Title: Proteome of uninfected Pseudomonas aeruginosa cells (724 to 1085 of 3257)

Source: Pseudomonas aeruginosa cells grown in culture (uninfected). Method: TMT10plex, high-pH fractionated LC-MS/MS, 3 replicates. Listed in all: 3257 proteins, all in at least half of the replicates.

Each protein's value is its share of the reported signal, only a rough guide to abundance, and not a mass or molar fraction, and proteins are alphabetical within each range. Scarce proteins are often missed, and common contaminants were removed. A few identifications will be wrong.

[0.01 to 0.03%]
gene_name	name
acpP1	Acyl carrier protein 1
aguA	Agmatine deiminase
algR	Positive alginate biosynthesis regulatory protein
algU	RNA polymerase sigma-H factor
alr	Alanine racemase, biosynthetic
ambE	AMB antimetabolite synthetase AmbE
amgK	N-acetylmuramate/N-acetylglucosamine kinase
amiE	Aliphatic amidase
amn	AMP nucleosidase
apaH	Bis(5'-nucleosyl)-tetraphosphatase, symmetrical
apeB	Probable M18 family aminopeptidase 2
argA	Amino-acid acetyltransferase
argB	Acetylglutamate kinase
aruG	Arginine N-succinyltransferase subunit beta
astA	Arginine N-succinyltransferase subunit alpha
astD	N-succinylglutamate 5-semialdehyde dehydrogenase
bamE	Outer membrane protein assembly factor BamE
bcp	Thioredoxin peroxidase
bdlA	Biofilm dispersion protein BdlA
cbpD	Chitin-binding protein CbpD
cheR1	Chemotaxis protein methyltransferase 1
cheZ	Protein phosphatase CheZ
cmk	Cytidylate kinase
crc	Catabolite repression control protein
ctpH	Methyl-accepting chemotaxis protein CtpH
cysA	Sulfate/thiosulfate import ATP-binding protein CysA
cysM	Cysteine synthase B
dapE	Succinyl-diaminopimelate desuccinylase
darP	Dual-action ribosomal maturation protein DarP
dbpA	RNA helicase DbpA
dctA2	C4-dicarboxylate transport protein 2
dctD	C4-dicarboxylate transport transcriptional regulatory protein DctD
dctP	C4-dicarboxylate-binding periplasmic protein DctP
ddlB	D-alanine--D-alanine ligase B
def	Peptide deformylase
dhcB	3-oxoadipate CoA-transferase
dnaB	Replicative DNA helicase
dnaG	DNA primase
dnaQ	DNA polymerase III subunit epsilon
dsbA	Thiol:disulfide interchange protein DsbA
exsD	Transcriptional antiactivator ExsD
fadA	3-ketoacyl-CoA thiolase
fecA	Fe(III) dicitrate transport protein FecA
fgtA	Flagellar glycosyl transferase, FgtA
fimL	Scaffold protein FimL
fleR	Response regulator protein FleR
fliG	Flagellar motor switch protein FliG
fmt	Methionyl-tRNA formyltransferase
folE1	GTP cyclohydrolase 1 1
folP	Dihydropteroate synthase
fruI	Phosphoenolpyruvate--protein phosphotransferase
ftnA	Bacterial ferritin
fumC2	Fumarate hydratase class II 2
gcvT	Aminomethyltransferase
ggt	Glutathione hydrolase proenzyme
glnE	Bifunctional glutamine synthetase adenylyltransferase/adenylyl-removing enzyme
gloA1	Lactoylglutathione lyase
glpK1	Glycerol kinase 1
gltD	Glutamate synthase small chain
gltP	Probable proton/glutamate-aspartate symporter
gpsA	Glycerol-3-phosphate dehydrogenase [NAD(P)+]
gshA	Glutamate--cysteine ligase
hemF	Oxygen-dependent coproporphyrinogen-III oxidase
hflX	GTPase HflX
hfq	RNA-binding protein Hfq
hisB	Imidazoleglycerol-phosphate dehydratase
hisC1	Histidinol-phosphate aminotransferase 1
hisF1	Imidazole glycerol phosphate synthase subunit hisF1
hisH1	Imidazole glycerol phosphate synthase subunit HisH 1
hisH2	Imidazole glycerol phosphate synthase subunit HisH 2
holB	DNA polymerase III subunit delta'
hupA	DNA-binding protein HU-alpha
imm2	Pyocin-S2 immunity protein
infA	Translation initiation factor IF-1
ispB	Octaprenyl-diphosphate synthase
kdsB	3-deoxy-manno-octulosonate cytidylyltransferase
leuB	3-isopropylmalate dehydrogenase
liuD	Methylcrotonyl-CoA carboxylase, alpha-subunit (Biotin-containing)
lnt	Apolipoprotein N-acyltransferase
lpxD	UDP-3-O-acylglucosamine N-acyltransferase
lpxO2	Lipopolysaccharide biosynthetic protein LpxO2
mcpA	Methyl-accepting chemotaxis protein McpA
mcpB	Methyl-accepting chemotaxis protein McpB
metY	Homocysteine synthase
mliC	Membrane-bound lysozyme inhibitor of C-type lysozyme
mmsA	Methylmalonate-semialdehyde dehydrogenase [acylating]
mmsB	3-hydroxyisobutyrate dehydrogenase
mnmG	tRNA uridine 5-carboxymethylaminomethyl modification enzyme MnmG
moaB2	Molybdenum cofactor biosynthesis protein B
mrcB	Penicillin-binding protein 1B
msbA	ATP-dependent lipid A-core flippase
mscL	Large-conductance mechanosensitive channel
mtnA	Methylthioribose-1-phosphate isomerase
mucB	Sigma factor AlgU regulatory protein MucB
murE	UDP-N-acetylmuramoyl-L-alanyl-D-glutamate--2,6-diaminopimelate ligase
murG	UDP-N-acetylglucosamine--N-acetylmuramyl-(pentapeptide) pyrophosphoryl-undecaprenol N-acetylglucosamine transferase
mutL	DNA mismatch repair protein MutL
nadA	Quinolinate synthase
nagZ	Beta-hexosaminidase
narG	Nitrate reductase (quinone)
nosZ	Nitrous-oxide reductase
nrdJa	Vitamin B12-dependent ribonucleotide reductase
nuh	Nonspecific ribonucleoside hydrolase
nuoE	NADH-quinone oxidoreductase subunit E
osmE	Osmotically inducible lipoprotein OsmE
oxyR	OxyR
PA0040	POTRA domain-containing protein
PA0055	DUF1993 domain-containing protein
PA0126	Lipoprotein
PA0315	DUF4399 domain-containing protein
PA0354	Class I SAM-dependent rRNA methyltransferase
PA0399	Cystathionine beta-synthase
PA0449	HotDog ACOT-type domain-containing protein
PA0541	Cytochrome C
PA0605	Probable permease of ABC transporter
PA0758	HDOD domain-containing protein
PA0789	Probable amino acid permease
PA0833	OmpA-like domain-containing protein
PA0902	Beta_elim_lyase domain-containing protein
PA0950	Arsenate reductase
PA0961	Probable cold-shock protein
PA1048	Probable outer membrane protein
PA1228	Bacteriophage protein
PA1323	DUF883 domain-containing protein
PA1339	Amino acid ABC transporter ATP binding protein
PA1372	DNA helicase
PA1458	Histidine kinase
PA1464	Probable purine-binding chemotaxis protein
PA1551	Probable ferredoxin
PA1623	Glutathione S-transferase
PA1658	Type VI secretion system contractile sheath large subunit
PA1748	Probable enoyl-CoA hydratase/isomerase
PA1766	ATP-grasp domain-containing protein
PA1828	Probable short-chain dehydrogenase
PA1832	Probable protease
PA1837	Oxidoreductase
PA1930	Probable chemotaxis transducer
PA1969	Peptidase inhibitor I78 family protein
PA2204	Probable binding protein component of ABC transporter
PA2252	Probable AGCS sodium/alanine/glycine symporter
PA2330	Acyl-CoA_dh_N domain-containing protein
PA2463	POTRA domain-containing protein
PA2537	Probable acyltransferase
PA2540	Alpha/beta fold hydrolase
PA2630	JmjC domain-containing protein
PA2732	Type I site-specific deoxyribonuclease
PA2770	Uncharacterized isomerase PA2770
PA2815	Acyl-coenzyme A dehydrogenase
PA2823	DUF815 domain-containing protein
PA2920	Probable chemotaxis transducer
PA2983	Probable tolQ-type transport protein
PA2988	Lipoprotein-releasing system permease protein
PA3004	S-methyl-5'-thioinosine phosphorylase
PA3031	Lipoprotein
PA3081	DUF1329 domain-containing protein
PA3124	Probable transcriptional regulator
PA3170	Amidohydro-rel domain-containing protein
PA3173	Probable short-chain dehydrogenase
PA3295	Probable HIT family protein
PA3402	HlyD_D23 domain-containing protein
PA3413	YebG family protein
PA3459	Probable glutamine amidotransferase
PA3468	Mechanosensitive ion channel protein MscS
PA3539	UPF0246 protein PA3539
PA3567	Zinc-type alcohol dehydrogenase-like protein
PA3611	Quorum-sensing-regulated virulence factor
PA3613	XFP_N domain-containing protein
PA3659	Probable aminotransferase
PA3675	DUF4197 domain-containing protein
PA3691	DUF4398 domain-containing protein
PA3712	Tellurite resistance TerB family protein
PA3828	Lipopolysaccharide export system permease protein LptF
PA3849	Nucleoid-associated protein PA3849
PA3965	Probable transcriptional regulator
PA3967	Globin
PA3972	Probable acyl-CoA dehydrogenase
PA4157	Probable transcriptional regulator
PA4199	Probable acyl-CoA dehydrogenase
PA4292	Phosphate transporter
PA4369	LemA family protein
PA4390	Peptide chain release factor RF-3
PA4392	DNA_binding_1 domain-containing protein
PA4394	Small-conductance mechanosensitive channel
PA4400	Probable pyrophosphohydrolase
PA4458	3-deoxy-D-manno-octulosonate 8-phosphate phosphatase KdsC
PA4620	2Fe-2S ferredoxin-type domain-containing protein
PA4675	Probable TonB-dependent receptor
PA4715	Probable aminotransferase
PA4915	Probable chemotaxis transducer
PA4961	Histidine kinase
PA4972	DUF3298 domain-containing protein
PA4998	Toluene tolerance protein
PA5022	Mechanosensitive channel MscK
PA5052	SPOR domain-containing protein
PA5076	Probable binding protein component of ABC transporter
PA5080	Proline iminopeptidase
PA5136	Glycosyl hydrolase
PA5152	Probable ATP-binding component of ABC transporter
PA5245	Glyoxalase
PA5507	Isochorismatase domain-containing protein
PA5519	HotDog ACOT-type domain-containing protein
PA5521	Probable short-chain dehydrogenase
panB2	3-methyl-2-oxobutanoate hydroxymethyltransferase 2
pchB	Isochorismate pyruvate lyase
pchD	Pyochelin synthase PchD
pdxH	Pyridoxine/pyridoxamine 5'-phosphate oxidase
pdxJ	Pyridoxine 5'-phosphate synthase
pgi	Glucose-6-phosphate isomerase
pgl	6-phosphogluconolactonase
phhB	Pterin-4-alpha-carbinolamine dehydratase
phoU	Phosphate-specific transport system accessory protein PhoU homolog
phzB1	Phenazine biosynthesis protein PhzB1
pilB	Type IV pilus assembly ATPase PilB
pilP	Type IV pilus inner membrane component PilP
pilR	Response regulator protein PilR
pilT	Type IV pilus retractation ATPase PilT
plsB	Glycerol-3-phosphate acyltransferase
pmbA	PmbA protein
pncB1	Nicotinate phosphoribosyltransferase 1
pncB2	Nicotinate phosphoribosyltransferase 2
potA2	Spermidine/putrescine import ATP-binding protein PotA 2
ppiA	Peptidyl-prolyl cis-trans isomerase A
ppkA	Non-specific serine/threonine protein kinase
pqsC	2-heptyl-4(1H)-quinolone synthase subunit PqsC
prfA	Peptide chain release factor 1
psd	Phosphatidylserine decarboxylase proenzyme
pssA	CDP-diacylglycerol--serine O-phosphatidyltransferase
pstB	Phosphate import ATP-binding protein PstB
ptsP	Phosphoenolpyruvate--protein phosphotransferase
putP	Sodium/proline symporter
pyrB	Aspartate carbamoyltransferase catalytic subunit
pyrC'	Dihydroorotase-like protein
qor	Quinone oxidoreductase
quiP	Acyl-homoserine lactone acylase QuiP
ratA	Ribosome association toxin RatA
recJ	Single-stranded-DNA-specific exonuclease RecJ
recQ	DNA helicase
rep	ATP-dependent DNA helicase Rep
rimP	Ribosome maturation factor RimP
rlmB	23S rRNA (guanosine-2'-O-)-methyltransferase RlmB
rluD	Ribosomal large subunit pseudouridine synthase D
rmlC	dTDP-4-dehydrorhamnose 3,5-epimerase
rmlD	dTDP-4-dehydrorhamnose reductase
rnc	Ribonuclease 3
rpe	Ribulose-phosphate 3-epimerase
rpmD	Large ribosomal subunit protein uL30
rsmG	Ribosomal RNA small subunit methyltransferase G
sbcB	Exodeoxyribonuclease I
sbcC	Nuclease SbcCD subunit C
sdhD	Succinate dehydrogenase hydrophobic membrane anchor subunit
secF	Protein translocase subunit SecF
selU	tRNA 2-selenouridine synthase
smpB	SsrA-binding protein
speD	S-adenosylmethionine decarboxylase proenzyme
speE1	Polyamine aminopropyltransferase 1
spoT	Guanosine-3',5'-bis(diphosphate) 3'-diphosphatase
spuI	Probable glutamine synthetase
thiI	tRNA sulfurtransferase
thrB	Homoserine kinase
trkA	Trk system potassium uptake protein TrkA
trmJ	tRNA (cytidine/uridine-2'-O-)-methyltransferase TrmJ
trpB	Tryptophan synthase beta chain
trpC	Indole-3-glycerol phosphate synthase
trpE	Anthranilate synthase component 1
truD	tRNA pseudouridine synthase D
trxB1	Thioredoxin reductase
tse5	Toxin protein Tse5
ubiD	3-octaprenyl-4-hydroxybenzoate carboxy-lyase
ubiK	Ubiquinone biosynthesis accessory factor UbiK
ureD	Urease accessory protein UreD
wbpG	LPS biosynthesis protein WbpG
wbpM	Nucleotide sugar epimerase/dehydratase WbpM
wspA	Probable chemotaxis transducer
wzz	O-antigen chain length regulator
xenB	Xenobiotic reductase
xthA	Exodeoxyribonuclease III
zipA	Cell division protein ZipA

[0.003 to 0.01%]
gene	protein_name
arcD	Arginine/ornithine antiporter
bioA	Adenosylmethionine-8-amino-7-oxononanoate aminotransferase
ccmE	Cytochrome c-type biogenesis protein CcmE
cheB1	Protein-glutamate methylesterase/protein-glutamine glutaminase 1
cheY	Chemotaxis protein CheY
cti	Cis/trans isomerase
engB	Probable GTP-binding protein EngB
estA	Esterase EstA
fliF	Flagellar M-ring protein
fruR	Fructose transport system repressor FruR
gatC	Glutamyl-tRNA(Gln) amidotransferase subunit C
gbt	Glycine betaine transmethylase
hemA	Glutamyl-tRNA reductase
hemE	Uroporphyrinogen decarboxylase
hemN	Oxygen-independent coproporphyrinogen III oxidase
hflD	High frequency lysogenization protein HflD homolog
ispH	4-hydroxy-3-methylbut-2-enyl diphosphate reductase
kefB	Glutathione-regulated potassium-efflux system protein KefB
lptC	Lipopolysaccharide export system protein LptC
lrp	Leucine-responsive regulatory protein
metXS	Homoserine O-succinyltransferase
mgtE	Magnesium transporter MgtE
migA	Alpha-1,6-rhamnosyltransferase MigA
minC	Probable septum site-determining protein MinC
minE	Cell division topological specificity factor
mltG	Endolytic murein transglycosylase
mpl	UDP-N-acetylmuramate--L-alanyl-gamma-D-glutamyl-meso-2,6-diaminoheptandioate ligase
nadC	Nicotinate-nucleotide pyrophosphorylase [carboxylating]
nrdR	Transcriptional repressor NrdR
oprC	Copper transport outer membrane porin OprC
PA0011	Probable 2-OH-lauroyltransferase
PA0122	Aegerolysin
PA0659	DUF805 domain-containing protein
PA0757	Sensor protein QseC
PA0759	Folate-binding protein YgfZ
PA1009	Glycine cleavage system transcriptional repressor
PA1014	Probable glycosyl transferase
PA1127	Probable oxidoreductase
PA1171	Probable transglycolase
PA1324	Carboxypeptidase regulatory-like domain-containing protein
PA1601	Probable aldehyde dehydrogenase
PA1654	Probable aminotransferase
PA1768	Zn_protease domain-containing protein
PA1789	Usp domain-containing protein
PA2040	Probable glutamine synthetase
PA2352	Probable glycerophosphoryl diester phosphodiesterase
PA2528	Probable Resistance-Nodulation-Cell Division (RND) efflux membrane fusion protein
PA2552	Probable acyl-CoA dehydrogenase
PA2588	Probable transcriptional regulator
PA2843	Phospho-2-dehydro-3-deoxyheptonate aldolase
PA2959	Hydrolase TatD
PA3020	Probable soluble lytic transglycosylase
PA3040	DUF883 domain-containing protein
PA3327	Probable non-ribosomal peptide synthetase
PA3329	Condensation domain-containing protein
PA3538	Probable ATP-binding component of ABC transporter
PA3694	Lipoprotein
PA3798	Probable aminotransferase
PA3836	ABC transporter substrate-binding protein
PA4022	Probable aldehyde dehydrogenase
PA4222	Probable ATP-binding component of ABC transporter
PA4278	SPOR domain-containing protein
PA4308	AAA domain-containing protein
PA4360	Chromosome partition protein Smc
PA4619	Probable c-type cytochrome
PA4722	Aminotransferase
PA4872	Oxaloacetate decarboxylase
PA5001	Glycosyltransferase
PA5006	Serine/threonine protein kinase
PA5445	Probable coenzyme A transferase
PA5475	Acetyltransferase PA5475
phzB2	Phenazine biosynthesis protein PhzB2
phzS	5-methylphenazine-1-carboxylate 1-monooxygenase
pilN	Type IV pilus inner membrane component PilN
pqsD	Anthraniloyl-CoA anthraniloyltransferase
recB	RecBCD enzyme subunit RecB
rsmH	Ribosomal RNA small subunit methyltransferase H
soxA	Sarcosine oxidase alpha subunit
spuE	Spermidine-binding periplasmic protein SpuE
tatA	Sec-independent protein translocase protein TatA
trmB	tRNA (guanine-N(7)-)-methyltransferase
trmD	tRNA (guanine-N(1)-)-methyltransferase
trpD	Anthranilate phosphoribosyltransferase
waaG	UDP-glucose:(Heptosyl) LPS alpha 1,3-glucosyltransferase WaaG
wbpJ	Probable glycosyl transferase WbpJ